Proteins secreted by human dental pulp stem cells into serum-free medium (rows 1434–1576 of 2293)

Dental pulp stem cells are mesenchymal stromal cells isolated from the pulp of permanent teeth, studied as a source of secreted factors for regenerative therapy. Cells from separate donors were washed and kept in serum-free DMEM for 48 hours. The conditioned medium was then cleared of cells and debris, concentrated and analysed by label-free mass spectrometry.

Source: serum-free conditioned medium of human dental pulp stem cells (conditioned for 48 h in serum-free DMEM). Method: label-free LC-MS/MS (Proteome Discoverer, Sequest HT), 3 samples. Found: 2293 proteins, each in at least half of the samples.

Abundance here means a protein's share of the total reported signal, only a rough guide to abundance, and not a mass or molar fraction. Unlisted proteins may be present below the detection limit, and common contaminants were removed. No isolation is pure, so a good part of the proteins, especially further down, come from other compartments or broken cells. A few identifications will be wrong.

| rank | gene | description | amount (ppm) | seen in | usual location |
| --- | --- | --- | --- | --- | --- |
| 1434 | PPP2R2A | Serine/threonine-protein phosphatase 2A 55 kDa regulatory subunit B alpha isoform | 12 | 3/3 |  |
| 1435 | FARP1 | FERM, ARHGEF and pleckstrin domain-containing protein 1 | 12 | 3/3 | cell membrane and synapse |
| 1436 | CCN5 | CCN family member 5 | 12 | 3/3 | secreted |
| 1437 | RARRES1 | Retinoic acid receptor responder protein 1 | 12 | 3/3 | membrane and secreted |
| 1438 | EIF3J | Eukaryotic translation initiation factor 3 subunit J | 12 | 3/3 | cytoplasm |
| 1439 | SNX18 | Sorting nexin-18 | 12 | 3/3 | endomembrane system and endosome membrane |
| 1440 | ATXN2L | Ataxin-2-like protein | 12 | 3/3 | membrane and cytoplasm |
| 1441 | TIAL1 | Nucleolysin TIAR | 12 | 3/3 | nucleus and cytoplasm |
| 1442 | CKAP4 | Cytoskeleton-associated protein 4 | 12 | 3/3 | endoplasmic reticulum and cell membrane |
| 1443 | PDE5A | cGMP-specific 3',5'-cyclic phosphodiesterase | 12 | 3/3 |  |
| 1444 | ARSA | Arylsulfatase A | 11 | 3/3 | endoplasmic reticulum and lysosome |
| 1445 | ITGA3 | Integrin alpha-3 | 11 | 3/3 | cell membrane and cell projection |
| 1446 | PSG1 | Pregnancy-specific beta-1-glycoprotein 1 | 11 | 3/3 | secreted |
| 1447 | UBA3 | NEDD8-activating enzyme E1 catalytic subunit | 11 | 3/3 |  |
| 1448 | MATN3 | Matrilin-3 | 11 | 3/3 | secreted |
| 1449 | PURB | Transcriptional regulator protein Pur-beta | 11 | 3/3 | nucleus |
| 1450 | GFPT1 | Glutamine--fructose-6-phosphate aminotransferase [isomerizing] 1 | 11 | 3/3 |  |
| 1451 | SMAP | Small acidic protein | 11 | 3/3 |  |
| 1452 | ACO1 | Cytoplasmic aconitate hydratase | 11 | 3/3 | cytoplasm and cytosol |
| 1453 | CASP3 | Caspase-3 | 11 | 3/3 | cytoplasm |
| 1454 | ADAM19 | Disintegrin and metalloproteinase domain-containing protein 19 | 11 | 3/3 | membrane |
| 1455 | PDCD4 | Programmed cell death protein 4 | 11 | 3/3 | nucleus and cytoplasm |
| 1456 | CCDC124 | Coiled-coil domain-containing protein 124 | 11 | 3/3 | cytoplasm and cytoskeleton |
| 1457 | STX12 | Syntaxin-12 | 11 | 3/3 | endosome membrane and Golgi |
| 1458 | FAM107B | Protein FAM107B | 11 | 3/3 |  |
| 1459 | CBSL | Cystathionine beta-synthase-like protein | 11 | 3/3 |  |
| 1460 | MOXD1 | DBH-like monooxygenase protein 1 | 11 | 3/3 | endoplasmic reticulum |
| 1461 | BROX | BRO1 domain-containing protein BROX | 11 | 3/3 | nucleus |
| 1462 | SERPINI1 | Neuroserpin | 11 | 3/3 | secreted and cytoplasmic vesicle |
| 1463 | CRIP2 | Cysteine-rich protein 2 | 11 | 3/3 |  |
| 1464 | ISYNA1 | Inositol-3-phosphate synthase 1 | 11 | 3/3 | cytoplasm |
| 1465 | RAP1GDS1 | Rap1 GTPase-GDP dissociation stimulator 1 | 11 | 3/3 | cytoplasm and cytosol |
| 1466 | C11orf54 | Ester hydrolase C11orf54 | 11 | 3/3 | nucleus and cytoplasm |
| 1467 | PNPO | Pyridoxine-5'-phosphate oxidase | 11 | 3/3 |  |
| 1468 | CSDE1 | Cold shock domain-containing protein E1 | 11 | 3/3 | cytoplasm and stress granule |
| 1469 | TIPRL | TIP41-like protein | 11 | 3/3 | cytoplasm |
| 1470 | PSMD9 | 26S proteasome non-ATPase regulatory subunit 9 | 11 | 3/3 |  |
| 1471 | SNX3 | Sorting nexin-3 | 11 | 3/3 | early endosome and cytoplasmic vesicle |
| 1472 | AIFM1 | Apoptosis-inducing factor 1, mitochondrial | 11 | 3/3 | mitochondrion and cytoplasm |
| 1473 | PTPN23 | Tyrosine-protein phosphatase non-receptor type 23 | 11 | 3/3 | nucleus and cytoplasm |
| 1474 | IFT25 | Intraflagellar transport protein 25 homolog | 11 | 3/3 | cell projection and cilium |
| 1475 | TRIP10 | Cdc42-interacting protein 4 | 11 | 3/3 | cytoplasm and cytoskeleton |
| 1476 | MCM7 | DNA replication licensing factor MCM7 | 11 | 3/3 | nucleus and chromosome |
| 1477 | EIF3K | Eukaryotic translation initiation factor 3 subunit K | 11 | 3/3 | nucleus and cytoplasm |
| 1478 | SRM | Spermidine synthase | 11 | 3/3 |  |
| 1479 | HNRNPUL1 | Heterogeneous nuclear ribonucleoprotein U-like protein 1 | 11 | 3/3 | nucleus |
| 1480 | ACTL6A | Actin-like protein 6A | 11 | 3/3 | nucleus |
| 1481 | FNDC1 | Fibronectin type III domain-containing protein 1 | 10 | 3/3 | secreted |
| 1482 | NAPA | Alpha-soluble NSF attachment protein | 10 | 3/3 | cell membrane |
| 1483 | PLD3 | 5'-3' exonuclease PLD3 | 10 | 3/3 | endoplasmic reticulum and lysosome |
| 1484 | CYGB | Cytoglobin | 10 | 3/3 | cytoplasm and nucleus |
| 1485 | LZIC | Protein LZIC | 10 | 3/3 |  |
| 1486 | ARF1 | ADP-ribosylation factor 1 | 10 | 3/3 | Golgi and synapse |
| 1487 | SEPTIN8 | Septin-8 | 10 | 3/3 | cytoplasm and cytoskeleton |
| 1488 | MTHFD1 | C-1-tetrahydrofolate synthase, cytoplasmic | 10 | 3/3 | cytoplasm |
| 1489 | SULF2 | Extracellular sulfatase Sulf-2 | 10 | 3/3 | endoplasmic reticulum and Golgi |
| 1490 | PSMD14 | 26S proteasome non-ATPase regulatory subunit 14 | 10 | 3/3 |  |
| 1491 | H2AC25 | Histone H2A type 3 | 10 | 3/3 | nucleus and chromosome |
| 1492 | MYO1C | Unconventional myosin-Ic | 10 | 3/3 | cytoplasm and nucleus |
| 1493 | MOCS2 | Molybdopterin synthase sulfur carrier subunit | 10 | 3/3 | cytoplasm and cytosol |
| 1494 | PUDP | Pseudouridine-5'-phosphatase | 10 | 3/3 |  |
| 1495 | PAK2 | Serine/threonine-protein kinase PAK 2 | 10 | 3/3 | cytoplasm and nucleus |
| 1496 | UBQLN1 | Ubiquilin-1 | 10 | 3/3 | cytoplasm and nucleus |
| 1497 | SCUBE3 | Signal peptide, CUB and EGF-like domain-containing protein 3 | 10 | 3/3 | secreted and cell surface |
| 1498 | CD81 | CD81 antigen | 10 | 3/3 | cell membrane and basolateral cell membrane |
| 1499 | TRIOBP | TRIO and F-actin-binding protein | 10 | 3/3 | nucleus and cytoplasm |
| 1500 | NEGR1 | Neuronal growth regulator 1 | 10 | 3/3 | cell membrane |
| 1501 | FARSB | Phenylalanine--tRNA ligase beta subunit | 10 | 3/3 | cytoplasm |
| 1502 | PFKP | ATP-dependent 6-phosphofructokinase, platelet type | 10 | 3/3 | cytoplasm |
| 1503 | PPP3R1 | Calcineurin subunit B type 1 | 10 | 3/3 | cytoplasm and cytosol |
| 1504 | PCDHGC5 | Protocadherin gamma-C5 | 9.9 | 3/3 | cell membrane |
| 1505 | USP15 | Ubiquitin carboxyl-terminal hydrolase 15 | 9.9 | 3/3 | cytoplasm and nucleus |
| 1506 | DFFA | DNA fragmentation factor subunit alpha | 9.9 | 3/3 | cytoplasm |
| 1507 | ITGAV | Integrin alpha-V | 9.9 | 3/3 | cell membrane and cell junction |
| 1508 | FRZB | Secreted frizzled-related protein 3 | 9.8 | 3/3 | secreted |
| 1509 | CNRIP1 | CB1 cannabinoid receptor-interacting protein 1 | 9.8 | 3/3 |  |
| 1510 | CPSF6 | Cleavage and polyadenylation specificity factor subunit 6 | 9.7 | 3/3 | nucleus and nucleoplasm |
| 1511 | AP2A2 | AP-2 complex subunit alpha-2 | 9.7 | 3/3 | cell membrane and membrane |
| 1512 | RBX1 | E3 ubiquitin-protein ligase RBX1 | 9.7 | 3/3 | cytoplasm and nucleus |
| 1513 | DYNLL1 | Dynein light chain 1, cytoplasmic | 9.7 | 3/3 | cytoplasm and cytoskeleton |
| 1514 | PRRC1 | Protein PRRC1 | 9.7 | 3/3 | Golgi and cytoplasm |
| 1515 | UFD1 | Ubiquitin recognition factor in ER-associated degradation protein 1 | 9.7 | 3/3 | nucleus and cytoplasm |
| 1516 | SEC14L2 | SEC14-like protein 2 | 9.7 | 3/3 | cytoplasm and nucleus |
| 1517 | IMPDH2 | Inosine-5'-monophosphate dehydrogenase 2 | 9.6 | 3/3 | cytoplasm and nucleus |
| 1518 | ARL3 | ADP-ribosylation factor-like protein 3 | 9.6 | 3/3 | Golgi and cytoplasm |
| 1519 | H2AC21 | Histone H2A type 2-B | 9.6 | 3/3 | nucleus and chromosome |
| 1520 | FKBP14 | Peptidyl-prolyl cis-trans isomerase FKBP14 | 9.5 | 3/3 | endoplasmic reticulum |
| 1521 | QDPR | Dihydropteridine reductase | 9.5 | 3/3 |  |
| 1522 | CANX | Calnexin | 9.5 | 3/3 | endoplasmic reticulum and mitochondrion |
| 1523 | F11 | Coagulation factor XI | 9.5 | 3/3 | secreted |
| 1524 | COL10A1 | Collagen alpha-1(X) chain | 9.5 | 3/3 | secreted and extracellular space |
| 1525 | IDS | Iduronate 2-sulfatase | 9.4 | 3/3 | lysosome |
| 1526 | EPS15 | Epidermal growth factor receptor substrate 15 | 9.4 | 3/3 | cytoplasm and cell membrane |
| 1527 | TCEAL3 | Transcription elongation factor A protein-like 3 | 9.4 | 3/3 | nucleus |
| 1528 | GET3 | ATPase GET3 | 9.4 | 3/3 | cytoplasm and endoplasmic reticulum |
| 1529 | CD99 | CD99 antigen | 9.3 | 2/3 | membrane |
| 1530 | SNX6 | Sorting nexin-6 | 9.3 | 3/3 | early endosome and early endosome membrane |
| 1531 | PDCD1LG2 | Programmed cell death 1 ligand 2 | 9.3 | 3/3 | secreted and endomembrane system |
| 1532 | PSMB10 | Proteasome subunit beta type-10 | 9.3 | 3/3 | cytoplasm and nucleus |
| 1533 | MCM2 | DNA replication licensing factor MCM2 | 9.3 | 3/3 | nucleus and chromosome |
| 1534 | NTNG1 | Netrin-G1 | 9.2 | 3/3 | cell membrane |
| 1535 | SARNP | SAP domain-containing ribonucleoprotein | 9.2 | 3/3 | nucleus |
| 1536 | DYNC1LI1 | Cytoplasmic dynein 1 light intermediate chain 1 | 9.1 | 2/3 | cytoplasm and chromosome |
| 1537 | BTF3 | Transcription factor BTF3 | 9.1 | 3/3 | cytoplasm and nucleus |
| 1538 | FGF7 | Fibroblast growth factor 7 | 9.1 | 3/3 | secreted |
| 1539 | CUL1 | Cullin-1 | 9 | 3/3 |  |
| 1540 | VAT1L | Synaptic vesicle membrane protein VAT-1 homolog-like | 9 | 2/3 |  |
| 1541 | GLB1 | Beta-galactosidase | 9 | 3/3 | lysosome and cytoplasm |
| 1542 | RPA3 | Replication protein A 14 kDa subunit | 9 | 3/3 | nucleus |
| 1543 | SEC13 | Protein SEC13 homolog | 9 | 3/3 | cytoplasmic vesicle and copii-coated vesicle membrane |
| 1544 | SCFD1 | Sec1 family domain-containing protein 1 | 9 | 3/3 | cytoplasm and endoplasmic reticulum |
| 1545 | NUDCD1 | NudC domain-containing protein 1 | 9 | 3/3 | cytoplasm and nucleus |
| 1546 | PCSK9 | Proprotein convertase subtilisin/kexin type 9 | 8.9 | 3/3 | cytoplasm and secreted |
| 1547 | GLA | Alpha-galactosidase A | 8.9 | 3/3 | lysosome |
| 1548 | ATP2B4 | Plasma membrane calcium-transporting ATPase 4 | 8.9 | 3/3 | cell membrane and cell projection |
| 1549 | LRRC15 | Leucine-rich repeat-containing protein 15 | 8.9 | 3/3 | cell membrane |
| 1550 | TUBB6 | Tubulin beta-6 chain | 8.9 | 3/3 | cytoplasm and cytoskeleton |
| 1551 | ECH1 | Delta(3,5)-Delta(2,4)-dienoyl-CoA isomerase, mitochondrial | 8.8 | 3/3 | mitochondrion and peroxisome |
| 1552 | NAA10 | N-alpha-acetyltransferase 10 | 8.8 | 3/3 | cytoplasm and nucleus |
| 1553 | MCTS1 | Malignant T-cell-amplified sequence 1 | 8.8 | 3/3 | cytoplasm |
| 1554 | PCDHGA12 | Protocadherin gamma-A12 | 8.8 | 3/3 | cell membrane |
| 1555 | FYCO1 | FYVE and coiled-coil domain-containing protein 1 | 8.8 | 3/3 | cytoplasmic vesicle and autophagosome |
| 1556 | IRGQ | Immunity-related GTPase family Q protein | 8.8 | 3/3 | lysosome and cytoplasmic vesicle |
| 1557 | RPRD1A | Regulation of nuclear pre-mRNA domain-containing protein 1A | 8.7 | 3/3 | nucleus |
| 1558 | SNX9 | Sorting nexin-9 | 8.7 | 3/3 | cytoplasmic vesicle membrane and cell membrane |
| 1559 | HDGFL3 | Hepatoma-derived growth factor-related protein 3 | 8.7 | 3/3 | nucleus |
| 1560 | GBA1 | Lysosomal acid glucosylceramidase | 8.7 | 3/3 | lysosome |
| 1561 | CS | Citrate synthase, mitochondrial | 8.7 | 3/3 | mitochondrion |
| 1562 | PACSIN2 | Protein kinase C and casein kinase substrate in neurons protein 2 | 8.7 | 3/3 | cytoplasm and cytoskeleton |
| 1563 | DEK | Protein DEK | 8.6 | 3/3 | nucleus |
| 1564 | ITIH5 | Inter-alpha-trypsin inhibitor heavy chain H5 | 8.6 | 3/3 | secreted |
| 1565 | ENSEMBL:ENSBTAP00000024466 | (Bos taurus) 44 kDa protein | 8.6 | 3/3 |  |
| 1566 | FGFR1 | Fibroblast growth factor receptor 1 | 8.6 | 3/3 | cell membrane and nucleus |
| 1567 | CHST12 | Carbohydrate sulfotransferase 12 | 8.6 | 3/3 | Golgi |
| 1568 | EFTUD2 | 116 kDa U5 small nuclear ribonucleoprotein component | 8.6 | 3/3 | nucleus |
| 1569 | LIPA | Lysosomal acid lipase/cholesteryl ester hydrolase | 8.6 | 3/3 | lysosome |
| 1570 | TRAPPC3 | Trafficking protein particle complex subunit 3 | 8.6 | 3/3 | Golgi and endoplasmic reticulum |
| 1571 | DAP | Death-associated protein 1 | 8.6 | 3/3 |  |
| 1572 | AIDA | Axin interactor, dorsalization-associated protein | 8.5 | 3/3 |  |
| 1573 | BZW2 | eIF5-mimic protein 1 | 8.5 | 3/3 | cytoplasm |
| 1574 | ANXA7 | Annexin A7 | 8.5 | 3/3 |  |
| 1575 | PSMD4 | 26S proteasome non-ATPase regulatory subunit 4 | 8.4 | 3/3 |  |
| 1576 | IARS2 | Isoleucine--tRNA ligase, mitochondrial | 8.4 | 3/3 | mitochondrion |